VIT_17s0000g07260 X8 domain-containing protein in Vitis vinifera

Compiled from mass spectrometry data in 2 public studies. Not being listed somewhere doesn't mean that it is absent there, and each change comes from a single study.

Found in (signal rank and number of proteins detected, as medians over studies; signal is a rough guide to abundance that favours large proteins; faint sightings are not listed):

• leaf petiole [#200 of 3900 (1 study)]
• leaf petiole (Vitis vinifera with Grapevine red blotch virus) [#300 of 4000 (1 study)]
• berry mesocarp [#240 of 1400 (1 study)]

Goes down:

• veraison vs pre-veraison [berry mesocarp of Niagara Rosada grapevine]: 2.2× (n=3)
• post-veraison vs pre-veraison [berry mesocarp of Niagara Rosada grapevine]: 2× (n=3)